== Fanconi anemia core complex-associated protein 100 (FAAP100), Homo sapiens ==

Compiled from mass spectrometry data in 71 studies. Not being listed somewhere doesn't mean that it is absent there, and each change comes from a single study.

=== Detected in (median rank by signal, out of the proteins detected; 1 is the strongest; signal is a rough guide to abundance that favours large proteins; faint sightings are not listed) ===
  MD55A3 cells	rank 1800 of 7700 (1 study)
  germinal vesicle oocytes	rank 2000 of 6000 (1 study)
  skeletal muscle fibers	rank 1900 of 3200 (1 study)
  2-cell embryo	rank 2700 of 6100 (1 study)
  SaOS-2 cells	rank 3300 of 7000 (1 study)
  D283 Med cells	rank 4100 of 9600 (1 study)
  hippocampal graft (Homo sapiens with Mus musculus)	rank 3900 of 7600 (1 study)
  K562 cells	rank 3900 of 7600 (2 studies, 3600 to 4300)
  cortical organoids	rank 3800 of 6100 (1 study)
  PANC-1 cells	rank 4500 of 8500 (2 studies, 4000 to 5100)
  U2OS cells	rank 4200 of 7000 (4 studies, 2000 to 5600)
  embryoid bodies	rank 5000 of 9500 (1 study)
  KBM-7 cells	rank 4500 of 7500 (1 study)
  iPSC-derived neurons	rank 4900 of 8200 (2 studies, 4800 to 5000)
  iPSC-derived cardiac cells	rank 4600 of 6800 (1 study)
  QBI-293 cells	rank 4700 of 7000 (1 study)
  MIA PaCa-2 cells	rank 5300 of 8600 (1 study)
  HEK293T cells	rank 5500 of 9200 (2 studies, 5400 to 5500)
  HCT116 cells	rank 5300 of 8700 (4 studies, 1800 to 5900)
  induced pluripotent stem cells	rank 5400 of 8800 (4 studies, 3800 to 6500)
  KYSE-270 cells	rank 5200 of 8300 (1 study)
  OCI-Ly1 cells	rank 5100 of 7900 (1 study)
  colorectal tumor	rank 5800 of 10000 (1 study)
  SK-MEL-28 cells	rank 6200 of 11000 (1 study)
  MCF-7 cells	rank 5200 of 7400 (3 studies, 1200 to 5900)
  1321N1 cells	rank 6300 of 11000 (1 study)
  lymphoma cell lines	rank 5900 of 9100 (1 study)
  JJN-3 cells	rank 5600 of 8400 (1 study)
  MEL202 R625G-DEG cells	rank 5500 of 7900 (1 study)
  HEK293 cells	rank 6100 of 9800 (2 studies, 5600 to 6600)
  MAST109 cells	rank 5800 of 8700 (1 study)
  LS180 cells	rank 6400 of 11000 (1 study)
  A549 cells	rank 5900 of 8700 (2 studies, 5600 to 6100)
  IMR-90 cells	rank 6000 of 8800 (1 study)
  SW480 cells	rank 5900 of 8500 (1 study)
  SW1463 cells	rank 5900 of 8600 (1 study)
  A375 cells	rank 6100 of 9000 (1 study)
  NCI-H929 cells	rank 6000 of 8500 (1 study)
  foreskin fibroblasts	rank 6200 of 9000 (1 study)
  Huh7 cells	rank 6700 of 10000 (2 studies, 6500 to 6900)
  MDA-MB-468 cells	rank 7400 of 11000 (1 study)

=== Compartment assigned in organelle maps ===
  cytosol (UniProt gives nucleus)	HEK293 cells, SGBS preadipocytes

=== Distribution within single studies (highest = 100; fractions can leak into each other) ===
  MDA-MB-157 cells 100, MCF7 cells 85, CAL-51 cells 70, SUM149PT cells 70, down to BT-20 cells 55
  HCC2157 cells 100, MDA-MB-453 cells 77, HCC1599 cells 74, MDA-MB-231 cells 70, down to SUM185PE cells 56

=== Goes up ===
  EBV infection (2 days) vs uninfected, in primary B cells isolated from human peripheral blood and cultured: 2.4x (n=3)
  EBV infection (4 days) vs uninfected, in primary B cells isolated from human peripheral blood and cultured: 2.3x (n=3)
  EBV infection (7 days) vs uninfected, in primary B cells isolated from human peripheral blood and cultured: 2.2x (n=3)
  development group (neonates and infants) vs children and adults, in brain microvessels isolated from post-mortem human cortex: 2.4x (n=10)
  cortical organoids (IDMA medium) vs undifferentiated iPSCs, in 10-week cortical organoids differentiated from human induced pluripotent stem cells vs human induced pluripotent stem cells (UCLiOO017-A-1 line): 1.7x (n=3)
  venetoclax-azacitidine resistant subline vs parental, in human HL-60 acute myeloid leukemia cells: 1.6x (n=4)
  day 14 of neuronal induction vs undifferentiated iPSCs, in human iPSC-derived cells carrying doxycycline-inducible NGN2, cultured feeder-free: 1.9x (n=3)
  iPSC 201B7 vs parental dermal fibroblasts, in human induced pluripotent stem cells 201B7 vs human dermal fibroblasts HDF1388 in culture: 1.7x (n=3)
  imatinib-resistant ImR vs parental K562, both drug-free, in human K562 chronic myeloid leukemia cells and their imatinib-resistant derivative ImR: 1.4x (n=4)
  5 uM brequinar (24 h) vs DMSO, in human PaTu-8988T pancreatic cancer cells: 1.4x (n=3)
  doxycycline-induced EWSR1-FLI1 knockdown vs untreated, in human RH-1 Ewing sarcoma cells with doxycycline-inducible EWSR1-FLI1 shRNA: 1.8x (n=3)
  rosiglitazone vs DMSO (8 days), in in vitro differentiated human SGBS adipocytes: 1.7x (n=3)
  10 µM TBBPS vs DMSO (8 days), in in vitro differentiated human SGBS adipocytes: 1.6x (n=4)

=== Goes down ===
  covalent PIN1 inhibitor CL41 vs DMSO, in cultured human cells: 1.8x (n=2)
  covalent PIN1 inhibitor CL71 vs DMSO, in cultured human cells: 1.4x (n=2)
  chronic heat stress 39 °C for 1 day vs 37 °C, Hsp90α knockout, in human HEK293T cells: 1.7x (n=3)
  narciclasine (24 h) vs DMSO, in human HMC3 microglial cells: 1.7x (n=3)
  Inflachromene (5 days) vs untreated, in proliferative early-passage human IMR90 lung fibroblasts: 2.2x (n=3)
  DMAG-17 (3 days) vs untreated, in proliferative early-passage human IMR90 lung fibroblasts: 2.9x (n=3)
  serum starvation (0.01% FBS, 1 day) vs complete medium, in proliferative early-passage human IMR90 lung fibroblasts: 1.7x (n=3)
  replicative senescence vs proliferative cells, in human IMR90 lung fibroblasts: 1.6x (n=4)
  day 4 of differentiation vs day 0 iPSCs, in human Ff-I01 iPSCs differentiated into hepatocyte-like cells in 2D culture: 1.9x (n=2)
  day 7 of differentiation vs day 0 iPSCs, in human Ff-I01 iPSCs differentiated into hepatocyte-like cells in 2D culture: 1.8x (n=3)
  day 9 of differentiation vs day 0 iPSCs, in human Ff-I01 iPSCs differentiated into hepatocyte-like cells in 2D culture: 1.8x (n=3)
  day 11 of differentiation vs day 0 iPSCs, in human Ff-I01 iPSCs differentiated into hepatocyte-like cells in 2D culture: 1.9x (n=3); this study has 3 more such comparisons
  apical-out suspension culture vs Matrigel culture, both in differentiation medium for 6 days, in human jejunal enteroids derived from adult stem cells: quantified only in Matrigel enteroids (n=4)
  10 nM R1881 vs ethanol vehicle, in human LNCaP cells grown in charcoal-stripped serum medium: 1.6x (n=3)
  compound T (48 h) vs DMSO, in human LNCaP cells: 2.1x (n=3)
  tamoxifen-resistant (TAMR) vs parental, both serum-starved and unstimulated, in human MCF7 breast cancer cells: 1.6x (n=3)
  E14 (1 µM, 18 h) vs DMSO, in human MM.1S multiple myeloma cells: 3x (n=4)
  compound T (48 h) vs DMSO, in human PC3 cells: 1.5x (n=3)
  10 µM TBBPA vs DMSO (8 days), in in vitro differentiated human SGBS adipocytes: 2.1x (n=4)
  differentiation for 10 days vs undifferentiated, wild type, in human SH-SY5Y neuroblastoma cells: 2.7x (n=3)

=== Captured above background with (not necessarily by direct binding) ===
  PSMC2-BirA* pull-down vs BirA* alone, in streptavidin pull-downs from human HEK293T (Flp-In T-REx 293) cells with tetracycline-induced expression of the biotin ligase BirA*, grown with biotin: 3.9x (n=4)
  HA-AURORA A pull-down vs empty vector control, both with RNase treatment, in anti-HA immunoprecipitates from thymidine-synchronized S-phase human MV4-11 cells: quantified only in AURKA bait +RNase (n=2)

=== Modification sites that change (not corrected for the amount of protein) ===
  S433 phosphorylation (Q0VG06): 10% serum (10 min) vs untreated, in human ML-1 cells: 2.8x higher (n=4)
  S667 phosphorylation (Q0VG06): 10% serum (10 min) vs untreated, in human cardiac myocytes (HCM) in culture: 2.6x lower (n=4)
  T678 phosphorylation (Q0VG06): 10% serum (10 min) vs untreated, in human ML-1 cells: 9.3x lower (n=4)